Title: oac1 (Mitochondrial oxaloacetate transport protein) in Schizosaccharomyces pombe [Q9UTN1]

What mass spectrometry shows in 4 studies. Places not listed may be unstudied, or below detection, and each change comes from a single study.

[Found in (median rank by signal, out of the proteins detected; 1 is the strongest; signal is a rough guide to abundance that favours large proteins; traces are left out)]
  cultured cells  rank 540 of 2400 (3 studies, 490 to 1100)

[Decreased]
  phosphate-free medium for 4 h vs before starvation, in Schizosaccharomyces pombe whole-cell lysates: 1.4-fold
  phosphate-free medium for 8 h vs before starvation, in Schizosaccharomyces pombe whole-cell lysates: 2-fold
  phosphate-free medium for 12 h vs before starvation, in Schizosaccharomyces pombe whole-cell lysates: 2.2-fold
  phosphate-free medium for 24 h vs before starvation, in Schizosaccharomyces pombe whole-cell lysates: 2.1-fold